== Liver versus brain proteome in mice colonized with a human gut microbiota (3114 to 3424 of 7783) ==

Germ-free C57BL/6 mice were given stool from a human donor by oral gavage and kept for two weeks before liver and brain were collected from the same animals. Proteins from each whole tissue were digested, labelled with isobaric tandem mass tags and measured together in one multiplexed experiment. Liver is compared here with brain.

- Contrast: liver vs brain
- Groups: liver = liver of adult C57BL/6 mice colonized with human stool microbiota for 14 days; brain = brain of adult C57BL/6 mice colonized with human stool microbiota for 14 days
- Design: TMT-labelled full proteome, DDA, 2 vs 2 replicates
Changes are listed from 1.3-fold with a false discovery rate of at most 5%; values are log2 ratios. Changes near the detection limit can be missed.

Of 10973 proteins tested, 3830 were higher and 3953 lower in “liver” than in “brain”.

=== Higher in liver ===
- Slc28a1, Sodium/nucleoside cotransporter 1 — +1.2
- Bcap31, B-cell receptor-associated protein 31 — +1.2
- Mtnap1, Mitochondrial nucleoid-associated protein 1 — +1.2
- Atad2b, ATPase family, AAA domain-containing 2B — +1.2
- Cdyl2, Chromodomain Y-like protein 2 — +1.2
- Colgalt2, Procollagen galactosyltransferase 2 — +1.2
- Sirt4, NAD-dependent protein lipoamidase sirtuin-4, mitochondrial — +1.2
- Bpifa2, BPI fold-containing family A member 2 — +1.2
- Snx9, Sorting nexin-9 — +1.2
- Dhx40, Probable ATP-dependent RNA helicase DHX40 — +1.2
- Rnase4, Ribonuclease 4 — +1.2
- Cryz, Quinone oxidoreductase — +1.2
- Ncf4, Neutrophil cytosol factor 4 — +1.2
- Chd1l, Chromodomain-helicase-DNA-binding protein 1-like — +1.2
- Lmf2, Lipase maturation factor 2 — +1.2
- Eif5a, Eukaryotic translation initiation factor 5A-1 — +1.2
- Bccip, BRCA2 and CDKN1A-interacting protein — +1.1
- Mup6, Major urinary protein 2 — +1.1
- Tor1b, Torsin-1B — +1.1
- Mydgf, Myeloid-derived growth factor — +1.1
- Slc25a30, Kidney mitochondrial carrier protein 1 — +1.1
- Nubp1, Cytosolic Fe-S cluster assembly factor NUBP1 — +1.1
- Kpna2, Importin subunit alpha-1 — +1.1
- Mrpl34, Large ribosomal subunit protein bL34m — +1.1
- Heatr3, HEAT repeat-containing protein 3 — +1.1
- Nop16, Nucleolar protein 16 — +1.1
- Lonp1, Lon protease homolog, mitochondrial — +1.1
- Mapk14, Mitogen-activated protein kinase 14 — +1.1
- Sra1, Steroid receptor RNA activator 1 — +1.1
- P01843, Ig lambda-1 chain C region — +1.1
- Adgrl4, Adhesion G protein-coupled receptor L4 — +1.1
- Phyhd1, Phytanoyl-CoA dioxygenase domain-containing protein 1 — +1.1
- Albfm1, Albumin superfamily member 1 — +1.1
- Prkcsh, Glucosidase 2 subunit beta — +1.1
- Ifrd2, Interferon-related developmental regulator 2 — +1.1
- Cd84, SLAM family member 5 — +1.1
- Kcnj1, ATP-sensitive inward rectifier potassium channel 1 — +1.1
- Cd74, H-2 class II histocompatibility antigen gamma chain — +1.1
- F13b, Coagulation factor XIII B chain — +1.1
- Nfatc3, Nuclear factor of activated T-cells, cytoplasmic 3 — +1.1
- Ppfibp2, Liprin-beta-2 — +1.1
- Ccdc125, Coiled-coil domain-containing protein 125 — +1.1
- Mroh7, Maestro heat-like repeat-containing protein family member 7 — +1.1
- Mapkapk2, MAP kinase-activated protein kinase 2 — +1.1
- Zcchc7, Zinc finger CCHC domain-containing protein 7 — +1.1
- Cep43, Centrosomal protein 43 — +1.1
- Copb2, Coatomer subunit beta' — +1.1
- Trmt2b, tRNA (uracil-5-)-methyltransferase homolog B — +1.1
- Bak1, Bcl-2 homologous antagonist/killer — +1.1
- Kct2, Keratinocyte-associated transmembrane protein 2 — +1.1
- Rnaset2a, Ribonuclease T2-A — +1.1
- Ptgs1, Prostaglandin G/H synthase 1 — +1.1
- Aifm2, Ferroptosis suppressor protein 1 — +1.1
- Psme4, Proteasome activator complex subunit 4 — +1.1
- Hdhd5, Haloacid dehalogenase-like hydrolase domain-containing 5 — +1.1
- Nxt2, NTF2-related export protein 2 — +1.1
- Tmem120a, Transmembrane protein 120A — +1.1
- Errfi1, ERBB receptor feedback inhibitor 1 — +1.1
- Nmnat1, Nicotinamide/nicotinic acid mononucleotide adenylyltransferase 1 — +1.1
- Rnf5, E3 ubiquitin-protein ligase RNF5 — +1.1
- Jkamp, JNK1/MAPK8-associated membrane protein — +1.1
- Eif4g1, Eukaryotic translation initiation factor 4 gamma 1 — +1.1
- Taf15, TAF15 RNA polymerase II, TATA box binding protein (TBP)-associated factor — +1.1
- Casp3, Caspase-3 — +1.1
- Ifit1, Antiviral innate immune response effector IFIT1 — +1.1
- Tmem41a, Transmembrane protein 41A — +1.1
- Hacd2, Very-long-chain (3R)-3-hydroxyacyl-CoA dehydratase 2 — +1.1
- Marchf6, E3 ubiquitin-protein ligase MARCHF6 — +1.1
- Inhbe, Inhibin beta E chain — +1.1
- Ifi211, Interferon-activable protein 211 — +1.1
- Top1mt, DNA topoisomerase I, mitochondrial — +1.1
- Pstpip2, Proline-serine-threonine phosphatase-interacting protein 2 — +1.1
- Gramd1c, Protein Aster-C — +1.1
- Osgepl1, tRNA N6-adenosine threonylcarbamoyltransferase, mitochondrial — +1.1
- Aup1, Lipid droplet-regulating VLDL assembly factor AUP1 — +1.1
- Rnf114, E3 ubiquitin-protein ligase RNF114 — +1.1
- St3gal4, CMP-N-acetylneuraminate-beta-galactosamide-alpha-2,3-sialyltransferase 4 — +1.1
- Rps24, Small ribosomal subunit protein eS24 — +1.1
- Cyp20a1, Cytochrome P450 20A1 — +1.1
- Os9, Protein OS-9 — +1.1
- Zkscan3, Zinc finger protein with KRAB and SCAN domains 3 — +1.1
- Eef1akmt4, EEF1A lysine methyltransferase 4 — +1.1
- Mbnl1, Muscleblind-like protein 1 — +1.1
- Uvssa, UV-stimulated scaffold protein A — +1.1
- Ppl, Periplakin — +1.1
- Clec11a, C-type lectin domain family 11 member A — +1.1
- Fars2, Phenylalanine--tRNA ligase, mitochondrial — +1.1
- Spn, Leukosialin — +1.1
- Vrk2, Serine/threonine-protein kinase VRK2 — +1.1
- Chchd2l, Coiled-coil-helix-coiled-coil-helix domain-containing 2-like — +1.1
- Ears2, Nondiscriminating glutamyl-tRNA synthetase EARS2, mitochondrial — +1.1
- Dusp23, Dual specificity protein phosphatase 23 — +1.1
- Slc14a2, Urea transporter 2 — +1.1
- Baz1a, Bromodomain adjacent to zinc finger domain protein 1A — +1.1
- Igfbp4, Insulin-like growth factor-binding protein 4 — +1.1
- Als2cl, ALS2 C-terminal-like protein — +1.1
- Rnf128, E3 ubiquitin-protein ligase RNF128 — +1.1
- Itprip, Inositol 1,4,5-trisphosphate receptor-interacting protein — +1.1
- Rpl15, Large ribosomal subunit protein eL15 — +1.1
- Gm50478, Predicted gene, 50478 — +1.1
- Txn2, Thioredoxin, mitochondrial — +1.1
- Epha1, Ephrin type-A receptor 1 — +1.1
- Qdpr, Dihydropteridine reductase — +1.1
- Scarb2, Lysosome membrane protein 2 — +1.1
- Oxnad1, Oxidoreductase NAD-binding domain-containing protein 1 — +1.1
- Pm20d2, Xaa-Arg dipeptidase — +1.1
- Prdm2, PR domain-containing 2, with ZNF domain — +1.1
- Igfbp2, Insulin-like growth factor-binding protein 2 — +1.1
- Erp44, Endoplasmic reticulum resident protein 44 — +1.1
- Rsu1, Ras suppressor protein 1 — +1.1
- Nipsnap1, Protein NipSnap homolog 1 — +1.1
- Abcf1, ATP-binding cassette sub-family F member 1 — +1.1
- Rnf113a2, Ring finger protein 113A2 — +1.1
- Derl1, Derlin-1 — +1.1
- Abce1, ATP-binding cassette sub-family E member 1 — +1.1
- Atox1, Copper transport protein ATOX1 — +1.1
- Lpin3, Phosphatidate phosphatase LPIN3 — +1.1
- Upf1, Regulator of nonsense transcripts 1 — +1.1
- Copb1, Coatomer subunit beta — +1.1
- G3bp1, Ras GTPase-activating protein-binding protein 1 — +1.1
- Aff1, AF4/FMR2 family member 1 — +1.1
- Emg1, Ribosomal RNA small subunit methyltransferase NEP1 — +1.1
- Mgam, Maltase-glucoamylase — +1.1
- Twnk, Twinkle mtDNA helicase — +1.1
- Mrps35, Small ribosomal subunit protein mS35 — +1.1
- Ciao1, Probable cytosolic iron-sulfur protein assembly protein CIAO1 — +1.1
- Rtp4, Receptor-transporting protein 4 — +1.1
- Alkbh3, Alpha-ketoglutarate-dependent dioxygenase alkB homolog 3 — +1.1
- Pmvk, Phosphomevalonate kinase — +1.1
- Nnt, NAD(P) transhydrogenase, mitochondrial — +1.1
- Marf1, Meiosis regulator and mRNA stability factor 1 — +1.1
- Acat1, Acetyl-CoA acetyltransferase, mitochondrial — +1.1
- Gbp7, Guanylate-binding protein 7 — +1.1
- Grpel1, GrpE protein homolog 1, mitochondrial — +1.1
- Otulin, Ubiquitin thioesterase otulin — +1.1
- Ahr, Aryl hydrocarbon receptor — +1.1
- Cetn3, Centrin-3 — +1.1
- Smc2, Structural maintenance of chromosomes protein 2 — +1.1
- Utp14b, U3 small nucleolar RNA-associated protein 14 homolog B — +1.1
- Qsox1, Sulfhydryl oxidase 1 — +1.1
- Csrp3, Cysteine and glycine-rich protein 3 — +1.1
- Uqcc6, Ubiquinol-cytochrome c reductase complex assembly factor 6 — +1.1
- Mns1, Meiosis-specific nuclear structural protein 1 — +1.1
- Tmub2, Transmembrane and ubiquitin-like domain-containing protein 2 — +1.1
- Slc25a17, Peroxisomal membrane protein PMP34 — +1.1
- Gon7, EKC/KEOPS complex subunit GON7 — +1.1
- Tapbpl, Tapasin-related protein — +1.1
- Mphosph10, U3 small nucleolar ribonucleoprotein protein MPP10 — +1.1
- Herpud1, Homocysteine-responsive endoplasmic reticulum-resident ubiquitin-like domain member 1 protein — +1.1
- Acad12, Acyl-Coenzyme A dehydrogenase family, member 12 — +1.1
- Skap2, Src kinase-associated phosphoprotein 2 — +1.1
- Slc31a1, High affinity copper uptake protein 1 — +1.1
- Prpf39, Pre-mRNA-processing factor 39 — +1.1
- Gm11992, Uncharacterized protein C7orf57 homolog — +1.1
- Psmg3, Proteasome assembly chaperone 3 — +1.1
- Slc38a10, Solute carrier family 38 member 10 — +1.1

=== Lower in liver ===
- Pard6a, Partitioning defective 6 homolog alpha — -1.4
- Kiaa0232, Uncharacterized protein KIAA0232 — -1.4
- Cdh9, Cadherin-9 — -1.4
- Exoc6b, Exocyst complex component 6B — -1.4
- Pip4k2c, Phosphatidylinositol 5-phosphate 4-kinase type-2 gamma — -1.4
- Brinp3, BMP/retinoic acid-inducible neural-specific protein 3 — -1.4
- Ppp1r2, Protein phosphatase inhibitor 2 — -1.4
- Idh3g, Isocitrate dehydrogenase [NAD] subunit gamma 1, mitochondrial — -1.4
- Cyld, Ubiquitin carboxyl-terminal hydrolase CYLD — -1.4
- Plppr3, Phospholipid phosphatase-related protein type 3 — -1.4
- Camlg, Guided entry of tail-anchored proteins factor CAMLG — -1.4
- Tia1, Cytotoxic granule associated RNA binding protein TIA1 — -1.4
- Pcgf2, Polycomb group RING finger protein 2 — -1.4
- Slit1, Slit homolog 1 protein — -1.4
- Cbr2, Carbonyl reductase [NADPH] 2 — -1.4
- Gna11, Guanine nucleotide-binding protein subunit alpha-11 — -1.4
- Ralgapa1, Ral GTPase-activating protein subunit alpha-1 — -1.4
- Lrrn1, Leucine-rich repeat neuronal protein 1 — -1.4
- Mark2, Serine/threonine-protein kinase MARK2 — -1.4
- Dennd6b, Protein DENND6B — -1.4
- Mapk3, Mitogen-activated protein kinase 3 — -1.4
- Myadm, Myeloid-associated differentiation marker — -1.4
- Trappc9, Trafficking protein particle complex subunit 9 — -1.4
- Thy1, Thy-1 membrane glycoprotein — -1.4
- Dnal4, Dynein axonemal light chain 4 — -1.4
- G6pc3, Glucose-6-phosphatase 3 — -1.4
- Trp53i11, Tumor protein p53-inducible protein 11 — -1.4
- Igsf9b, Protein turtle homolog B — -1.4
- Camk1, Calcium/calmodulin-dependent protein kinase type 1 — -1.4
- Carns1, Carnosine synthase 1 — -1.4
- Slc17a6, Vesicular glutamate transporter 2 — -1.4
- Znf280c, Zinc finger protein 280C — -1.4
- Igf2bp1, Insulin-like growth factor 2 mRNA-binding protein 1 — -1.4
- Q8C3W1, Uncharacterized protein C1orf198 homolog — -1.4
- Ptpa, Serine/threonine-protein phosphatase 2A activator — -1.4
- Oxct1, Succinyl-CoA:3-ketoacid coenzyme A transferase 1, mitochondrial — -1.4
- Fbxl2, F-box/LRR-repeat protein 2 — -1.4
- Rftn1, Raftlin — -1.4
- Dctn6, Dynactin subunit 6 — -1.4
- Cacna1e, Voltage-dependent R-type calcium channel subunit alpha-1E — -1.4
- Abcc8, ATP-binding cassette, sub-family C (CFTR/MRP), member 8 — -1.4
- Slc16a3, Monocarboxylate transporter 4 — -1.4
- Gpi, Glucose-6-phosphate isomerase — -1.4
- Ppp1r13b, Apoptosis-stimulating of p53 protein 1 — -1.4
- Cnnm1, Metal transporter CNNM1 — -1.4
- Ppp2r5c, Serine/threonine-protein phosphatase 2A 56 kDa regulatory subunit gamma isoform — -1.4
- Tnc, Tenascin — -1.4
- D430041D05Rik, RIKEN cDNA D430041D05 gene — -1.4
- Arl15, ADP-ribosylation factor-like protein 15 — -1.4
- Klhdc9, Kelch domain-containing protein 9 — -1.4
- Nras, GTPase NRas — -1.4
- Nos1, Nitric oxide synthase 1 — -1.4
- Osbpl7, Oxysterol-binding protein — -1.4
- Arhgef10, Rho guanine nucleotide exchange factor 10 — -1.4
- Cacna1c, Voltage-dependent L-type calcium channel subunit alpha-1C — -1.4
- Hs3st1, Heparan sulfate glucosamine 3-O-sulfotransferase 1 — -1.4
- Sult4a1, Sulfotransferase 4A1 — -1.4
- Arnt2, Aryl hydrocarbon receptor nuclear translocator 2 — -1.4
- Cd34, Hematopoietic progenitor cell antigen CD34 — -1.4
- Pafah1b1, Platelet-activating factor acetylhydrolase IB subunit beta — -1.4
- Qpct, Glutaminyl-peptide cyclotransferase — -1.4
- Eps8l3, Epidermal growth factor receptor kinase substrate 8-like protein 3 — -1.4
- Slc27a1, Long-chain fatty acid transport protein 1 — -1.4
- Pak5, Serine/threonine-protein kinase PAK 5 — -1.4
- Cacna1i, Voltage-dependent T-type calcium channel subunit alpha — -1.4
- Rps6ka2, Ribosomal protein S6 kinase alpha-2 — -1.4
- Dynlrb1, Dynein light chain roadblock-type 1 — -1.4
- Cbln1, Cerebellin-1 — -1.4
- Timp2, Metalloproteinase inhibitor 2 — -1.4
- Tmx2, Thioredoxin-related transmembrane protein 2 — -1.4
- Ppp1r12b, Protein phosphatase 1 regulatory subunit 12B — -1.4
- Barhl2, BarH-like 2 homeobox protein — -1.4
- Kit, Mast/stem cell growth factor receptor Kit — -1.4
- Agk, Acylglycerol kinase, mitochondrial — -1.4
- Fzd3, Frizzled-3 — -1.4
- Mcf2l, Guanine nucleotide exchange factor DBS — -1.4
- Mcu, Calcium uniporter protein, mitochondrial — -1.4
- Rem2, GTP-binding protein REM 2 — -1.4
- Asap1, Arf-GAP with SH3 domain, ANK repeat and PH domain-containing protein 1 — -1.4
- Actl6b, Actin-like protein 6B — -1.4
- Sptbn2, Spectrin beta chain — -1.4
- Sema4f, Semaphorin-4F — -1.4
- Tnfaip8l3, Tumor necrosis factor alpha-induced protein 8-like protein 3 — -1.4
- Appl1, DCC-interacting protein 13-alpha — -1.4
- Aatk, Serine/threonine-protein kinase LMTK1 — -1.4
- Evi5l, Ecotropic viral integration site 5-like — -1.4
- Hspa2, Heat shock-related 70 kDa protein 2 — -1.4
- Smarcd3, SWI/SNF-related matrix-associated actin-dependent regulator of chromatin subfamily D member 3 — -1.4
- Tmem121b, Transmembrane protein 121B — -1.4
- Sytl2, Synaptotagmin-like protein 2 — -1.4
- Atp1b3, Sodium/potassium-transporting ATPase subunit beta-3 — -1.4
- Septin8, Septin-8 — -1.4
- Ppp2r2b, Serine/threonine-protein phosphatase 2A 55 kDa regulatory subunit B beta isoform — -1.4
- Ank3, Ankyrin-3 — -1.4
- Ckap5, Cytoskeleton-associated protein 5 — -1.4
- Fv1, Friend virus susceptibility protein 1 — -1.4
- Pcp2, Purkinje cell protein 2 — -1.4
- Kcnip2, A-type potassium channel modulatory protein KCNIP2 — -1.4
- Plxna2, Plexin-A2 — -1.4
- Ppp2r5d, Serine/threonine-protein phosphatase 2A 56 kDa regulatory subunit — -1.4
- Dna2, DNA replication ATP-dependent helicase/nuclease DNA2 — -1.4
- Hddc2, 5'-deoxynucleotidase HDDC2 — -1.4
- Igsf1, Immunoglobulin superfamily member 1 — -1.4
- Lcmt1, Leucine carboxyl methyltransferase 1 — -1.4
- Crtac1, Cartilage acidic protein 1 — -1.4
- Avp, Vasopressin-neurophysin 2-copeptin — -1.4
- Ankfn1, Ankyrin-repeat and fibronectin type III domain-containing 1 — -1.4
- Khdrbs2, KH domain-containing, RNA-binding, signal transduction-associated protein 2 — -1.4
- Jun, Transcription factor Jun — -1.4
- Pkp4, Plakophilin-4 — -1.4
- Usp31, Ubiquitin-specific peptidase 31 — -1.4
- Pdk3, [Pyruvate dehydrogenase (acetyl-transferring)] kinase isozyme 3, mitochondrial — -1.4
- Fibp, Acidic fibroblast growth factor intracellular-binding protein — -1.4
- Tubb5, Tubulin beta-5 chain — -1.4
- Pomgnt2, Protein O-linked-mannose beta-1,4-N-acetylglucosaminyltransferase 2 — -1.4
- Sbf1, Myotubularin-related protein 5 — -1.4
- Map2k4, Dual specificity mitogen-activated protein kinase kinase 4 — -1.4
- Slc6a3, Sodium-dependent dopamine transporter — -1.4
- Lingo2, Leucine-rich repeat and immunoglobulin-like domain-containing nogo receptor-interacting protein 2 — -1.4
- Flot2, Flotillin-2 — -1.4
- Lrp11, Low-density lipoprotein receptor-related protein 11 — -1.4
- Nedd4l, E3 ubiquitin-protein ligase NEDD4-like — -1.4
- Pdpr, Pyruvate dehydrogenase phosphatase regulatory subunit, mitochondrial — -1.4
- Rapgef4, Rap guanine nucleotide exchange factor 4 — -1.4
- Dnaja4, DnaJ homolog subfamily A member 4 — -1.4
- Kbtbd3, Kelch repeat and BTB domain-containing protein 3 — -1.4
- Ephb3, Ephrin type-B receptor 3 — -1.4
- Mecp2, Methyl-CpG-binding protein 2 — -1.4
- Map1s, Microtubule-associated protein 1S — -1.4
- Rasgrp2, RAS guanyl-releasing protein 2 — -1.4
- Dmwd, Dystrophia myotonica WD repeat-containing protein — -1.4
- Tmem47, Transmembrane protein 47 — -1.4
- Arhgef7, Rho guanine nucleotide exchange factor 7 — -1.4
- Tcaf1, TRPM8 channel-associated factor 1 — -1.4
- Cd63, CD63 antigen — -1.4
- Pde1a, Dual specificity calcium/calmodulin-dependent 3',5'-cyclic nucleotide phosphodiesterase 1A — -1.4
- Enox2, Ecto-NOX disulfide-thiol exchanger 2 — -1.4
- Nav3, Neuron navigator 3 — -1.4
- Ndn, Necdin — -1.4
- Gmfb, Glia maturation factor beta — -1.4
- Tecpr1, Tectonin beta-propeller repeat-containing protein 1 — -1.4
- Xpr1, Solute carrier family 53 member 1 — -1.4
- Islr2, Immunoglobulin superfamily containing leucine-rich repeat protein 2 — -1.4
- Zc3h10, Zinc finger CCCH domain-containing protein 10 — -1.4
- Ntrk3, NT-3 growth factor receptor — -1.4
- Cntfr, Ciliary neurotrophic factor receptor subunit alpha — -1.4
- Camsap1, Calmodulin-regulated spectrin-associated protein 1 — -1.4
- Gucy1b1, Guanylate cyclase soluble subunit beta-1 — -1.4
- G6pdx, Glucose-6-phosphate 1-dehydrogenase X — -1.4
- Extl2, Exostosin-like 2 — -1.4
- Lrrc4b, Leucine-rich repeat-containing protein 4B — -1.4
- Ift81, Intraflagellar transport protein 81 homolog — -1.4
- Rcan1, Calcipressin-1 — -1.4
- Pde4d, 3',5'-cyclic-AMP phosphodiesterase 4D — -1.4
- Meis2, Homeobox protein Meis2 — -1.4